== Stk3, Serine/threonine-protein kinase 3, Rattus norvegicus [O54748] ==

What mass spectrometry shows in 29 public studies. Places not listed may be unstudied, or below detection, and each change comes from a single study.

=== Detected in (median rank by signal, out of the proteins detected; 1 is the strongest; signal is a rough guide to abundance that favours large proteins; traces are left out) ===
- neurointermediate lobe of pituitary | no. 1800 of 7400 (2 studies, 1600 to 2000)
- kidney | no. 2000 of 7300 (3 studies, 1500 to 4200)
- INS-1 832/13 cells | no. 1400 of 3200 (1 study)
- INS-1E cells | no. 2100 of 6300 (2 studies, 1500 to 2700)
- heart left ventricle | no. 1700 of 3300 (1 study)
- cardiomyocytes | no. 2200 of 4700 (2 studies, 1800 to 2700)
- spinal cord | no. 2600 of 6000 (2 studies, 2100 to 3100)
- bone marrow mesenchymal stromal cells | no. 2900 of 7300 (1 study)
- primitive heart tube | no. 2900 of 7100 (1 study)
- NR8383 cells | no. 2700 of 6000 (1 study)
- RCS cells | no. 2100 of 3400 (1 study)
- kidney tubules | no. 2900 of 5900 (1 study)
- Sertoli cells | no. 2600 of 4400 (1 study)
- submandibular gland | no. 2700 of 4700 (1 study)
- right atrium | no. 3000 of 5700 (1 study)
- glomerulus | no. 3200 of 6200 (1 study)
- cultured neuronal cells | no. 3300 of 6300 (1 study)
- left atrium | no. 3100 of 5600 (1 study)
- trigeminal ganglion | no. 3000 of 4800 (1 study)
- INS-1 cells | no. 3200 of 5000 (1 study)
- heart primordium | no. 3900 of 7200 (1 study)
- liver | no. 3600 of 5600 (2 studies, 2800 to 4300)
- heart | no. 3900 of 6500 (2 studies, 3600 to 4200)
- right ventricle | no. 3700 of 5300 (1 study)
- left ventricle | no. 3800 of 5400 (1 study)

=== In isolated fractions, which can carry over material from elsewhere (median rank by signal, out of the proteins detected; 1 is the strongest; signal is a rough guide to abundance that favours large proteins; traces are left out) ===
- INS-1E cells, cytoplasm | no. 1400 of 6800 (1 study)

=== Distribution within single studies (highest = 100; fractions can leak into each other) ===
- right atrium 100, left atrium 80, left ventricle 43, right ventricle 39
- fractions of INS-1E cells: cytoplasm 100, whole 34, nucleus 8, membranes 5

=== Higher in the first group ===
- 7-day myotubes vs undifferentiated myoblasts [membrane-enriched fraction of rat L6 myoblast cell line differentiated into myotubes]: 1.5x (n=3)

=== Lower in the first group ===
- angiotumoroid (tumor cells plus microvascular fragments) vs tumor cell spheroid [angiotumoroids of primary rat breast tumor cells co-cultured with adipose-derived microvascular fragments in low-attachment culture vs spheroids of primary rat breast tumor cells grown in low-attachment culture]: 1.9x (n=4)
- angiotumoroid (tumor cells plus microvascular fragments) vs microvascular fragment spheroid [angiotumoroids of primary rat breast tumor cells co-cultured with adipose-derived microvascular fragments in low-attachment culture vs spheroids of rat adipose-derived microvascular fragments grown in low-attachment culture]: 2x (n=4)
- ATG5 knockout vs wild type [rat PC12 cells (total cell lysate)]: 1.6x (n=3)

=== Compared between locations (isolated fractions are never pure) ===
- cytoplasm vs total lysate [Rattus norvegicus INS-1E cells]: 2.1x higher (n=3)
- membrane fraction vs total lysate [Rattus norvegicus INS-1E cells]: 8.9x lower (n=3)
- nucleus vs total lysate [Rattus norvegicus INS-1E cells]: 4.3x lower (n=3)
- left atrium vs left ventricle [heart tissue of rats]: 1.9x higher (n=3)
- right atrium vs right ventricle [heart tissue of rats]: 2.1x higher (n=3)
- testis vs liver, both fresh frozen [Rattus norvegicus]: 1.8x higher (n=4)